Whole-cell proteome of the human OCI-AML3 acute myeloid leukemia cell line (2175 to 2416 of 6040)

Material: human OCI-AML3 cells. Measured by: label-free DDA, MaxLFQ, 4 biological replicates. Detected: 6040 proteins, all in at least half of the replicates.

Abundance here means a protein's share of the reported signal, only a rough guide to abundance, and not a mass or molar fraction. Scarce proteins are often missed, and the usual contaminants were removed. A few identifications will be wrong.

2175. ANKHD1; 63 ppm
2176. ADA2; 63 ppm
2177. TMEM214; 63 ppm
2178. RABGGTA; 63 ppm
2179. LAT2; 63 ppm
2180. LSM6; 63 ppm
2181. CC2D1A; 63 ppm
2182. PRKAR2B; 63 ppm
2183. TM9SF3; 63 ppm
2184. WDR26; 63 ppm
2185. AGPAT5; 63 ppm
2186. PSMB9; 63 ppm
2187. ATL2; 63 ppm
2188. CD99; 63 ppm
2189. DENR; 63 ppm
2190. TRMT6; 63 ppm
2191. CTCF; 63 ppm
2192. KANK2; 63 ppm
2193. MRPS7; 63 ppm
2194. TRIP10; 63 ppm
2195. ZFP36L2; 62 ppm
2196. AGO2; 62 ppm
2197. DICER1; 62 ppm
2198. SDHC; 62 ppm
2199. GPX4; 62 ppm
2200. FES; 62 ppm
2201. STAT6; 62 ppm
2202. CD81; 62 ppm
2203. POLD2; 62 ppm
2204. WDR81; 62 ppm
2205. SPR; 62 ppm
2206. DR1; 62 ppm
2207. UBL5; 62 ppm
2208. MRPS23; 62 ppm
2209. KIF2C; 62 ppm
2210. TNFAIP8; 62 ppm
2211. PMM2; 62 ppm
2212. HAGH; 62 ppm
2213. POLR2C; 62 ppm
2214. CPNE3; 62 ppm
2215. PPFIA1; 62 ppm
2216. COQ5; 62 ppm
2217. TELO2; 62 ppm
2218. PWP1; 62 ppm
2219. UFD1; 62 ppm
2220. TMEM63A; 62 ppm
2221. PHF3; 62 ppm
2222. EXOSC4; 62 ppm
2223. TSG101; 62 ppm
2224. THUMPD1; 62 ppm
2225. CHD1; 62 ppm
2226. VTA1; 61 ppm
2227. ABLIM1; 61 ppm, found in 3 of 4
2228. MAP2K1; 61 ppm
2229. GNPAT; 61 ppm
2230. EXOC3; 61 ppm
2231. CPD; 61 ppm
2232. ESF1; 61 ppm
2233. FTO; 61 ppm
2234. AARS2; 61 ppm
2235. TRAPPC3; 61 ppm
2236. NDC80; 61 ppm
2237. PI4KA; 61 ppm
2238. NSUN5; 61 ppm
2239. AAK1; 61 ppm
2240. PIGS; 61 ppm
2241. LPCAT2; 61 ppm
2242. KPNA6; 61 ppm
2243. CSNK1A1/CSNK1A1L; 61 ppm
2244. RAB21; 61 ppm
2245. MSRA; 61 ppm
2246. ATM; 61 ppm
2247. PRPS2; 60 ppm
2248. POLE3; 60 ppm
2249. SNRPF; 60 ppm
2250. ALDH2; 60 ppm
2251. ADGRE5; 60 ppm
2252. CDC42BPA; 60 ppm, found in 3 of 4
2253. NPTN; 60 ppm
2254. TACC1; 60 ppm
2255. DMXL2; 60 ppm
2256. TFIP11; 60 ppm
2257. MCCC1; 60 ppm
2258. SYNGR2; 60 ppm
2259. UBE3A; 60 ppm
2260. CERT1; 60 ppm
2261. CYB5R1; 60 ppm
2262. NELFA; 60 ppm
2263. FRYL; 60 ppm
2264. SEC11A; 60 ppm
2265. AUP1; 60 ppm
2266. CDK5RAP3; 60 ppm
2267. PBK; 59 ppm
2268. SDAD1; 59 ppm
2269. DHFR; 59 ppm
2270. ENOPH1; 59 ppm
2271. GYG1; 59 ppm
2272. DCAF13; 59 ppm
2273. NOSIP; 59 ppm
2274. ARFIP1; 59 ppm
2275. TMEM109; 59 ppm, found in 3 of 4
2276. NBN; 59 ppm
2277. RABEP1; 59 ppm
2278. MOV10; 59 ppm
2279. PPP6C; 59 ppm
2280. TOMM5; 59 ppm
2281. RCN1; 59 ppm
2282. GCLM; 59 ppm
2283. MRPL13; 59 ppm
2284. LAMTOR1; 59 ppm
2285. PRP4K; 59 ppm
2286. PDHX; 59 ppm
2287. SSU72; 59 ppm
2288. LAIR1; 59 ppm
2289. EXOSC6; 59 ppm
2290. FIP1L1; 58 ppm
2291. AMPD2; 58 ppm
2292. LILRB4; 58 ppm
2293. DHX29; 58 ppm
2294. HCCS; 58 ppm
2295. SEPTIN8; 58 ppm
2296. MSTO1; 58 ppm
2297. NCDN; 58 ppm
2298. ZZEF1; 58 ppm
2299. RCOR1; 58 ppm
2300. MRPL44; 58 ppm
2301. MTPAP; 58 ppm
2302. FCER1G; 58 ppm
2303. SMNDC1; 58 ppm
2304. DHRS7B; 58 ppm
2305. NUSAP1; 58 ppm
2306. GPATCH4; 58 ppm
2307. EML3; 58 ppm
2308. PPIH; 58 ppm
2309. TFB2M; 58 ppm
2310. CERS2; 58 ppm
2311. CRIP1; 57 ppm
2312. UPF2; 57 ppm
2313. MRPL49; 57 ppm
2314. MRPS2; 57 ppm
2315. GMPR2; 57 ppm
2316. STXBP3; 57 ppm
2317. SH3GL1; 57 ppm
2318. EDEM3; 57 ppm
2319. DDX50; 57 ppm
2320. DSTN; 57 ppm
2321. YME1L1; 57 ppm
2322. DIS3L2; 57 ppm
2323. TRIR; 57 ppm
2324. PHRF1; 57 ppm
2325. MRPL53; 57 ppm
2326. MORF4L1; 57 ppm
2327. HMMR; 57 ppm
2328. PHIP; 57 ppm
2329. GLA; 57 ppm
2330. PRKRA; 57 ppm
2331. RANBP3; 57 ppm
2332. MRPL15; 56 ppm
2333. INTS1; 56 ppm
2334. FAM162A; 56 ppm
2335. CUL4B; 56 ppm
2336. CASP4; 56 ppm
2337. HERC4; 56 ppm
2338. COX7A2; 56 ppm
2339. CPNE2; 56 ppm
2340. DDX10; 56 ppm
2341. MYG1; 56 ppm
2342. THYN1; 56 ppm
2343. SFSWAP; 56 ppm
2344. CISD2; 56 ppm
2345. FOCAD; 56 ppm
2346. WDR75; 56 ppm
2347. ARMC5; 56 ppm
2348. POFUT1; 56 ppm
2349. PCNT; 56 ppm
2350. ZPR1; 56 ppm
2351. ANPEP; 56 ppm
2352. LRCH3; 56 ppm
2353. NDUFA2; 56 ppm
2354. GUSB; 56 ppm
2355. LRRC8C; 56 ppm
2356. SKIC3; 56 ppm
2357. GTF2F2; 55 ppm
2358. PIK3R4; 55 ppm
2359. UTP4; 55 ppm
2360. DNAJC3; 55 ppm
2361. UAP1L1; 55 ppm
2362. PSME3IP1; 55 ppm
2363. AACS; 55 ppm
2364. OTULIN; 55 ppm
2365. MYO9B; 55 ppm
2366. USP19; 55 ppm
2367. TNKS1BP1; 55 ppm
2368. MRPL1; 55 ppm
2369. YARS2; 55 ppm
2370. ACAP2; 55 ppm
2371. HMGCL; 55 ppm
2372. LRPAP1; 55 ppm
2373. LSM3; 55 ppm
2374. AK3; 55 ppm
2375. DOHH; 55 ppm
2376. LSS; 55 ppm
2377. ELF1; 55 ppm
2378. SLC4A2; 55 ppm
2379. NOP53; 55 ppm
2380. PPM1F; 55 ppm
2381. TMED7/TICAM2; 55 ppm
2382. PPP4R3A; 55 ppm
2383. SLC25A22; 55 ppm
2384. NUBP2; 55 ppm
2385. NT5C; 55 ppm
2386. MRPL50; 55 ppm
2387. XPO4; 55 ppm
2388. SUCLA2; 55 ppm
2389. WASF2; 54 ppm
2390. TRAPPC8; 54 ppm
2391. TNPO2; 54 ppm
2392. GPD1L; 54 ppm
2393. MRPL19; 54 ppm
2394. NDUFS5; 54 ppm
2395. PTPRJ; 54 ppm
2396. ADD1; 54 ppm
2397. MFAP1; 54 ppm
2398. REPS1; 54 ppm
2399. TONSL; 54 ppm
2400. ITGB5; 54 ppm, found in 3 of 4
2401. SKIC2; 54 ppm
2402. CRNKL1; 54 ppm
2403. SLC25A19; 54 ppm
2404. CBL; 54 ppm
2405. DNAJB6; 54 ppm
2406. SMARCA2; 54 ppm
2407. RPL38; 54 ppm
2408. ABCF3; 54 ppm
2409. NSA2; 54 ppm
2410. AP3S1; 54 ppm
2411. MRPS34; 54 ppm
2412. DDI2; 54 ppm
2413. BRCC3; 54 ppm
2414. PFKM; 54 ppm
2415. GTF3C5; 54 ppm
2416. COQ9; 54 ppm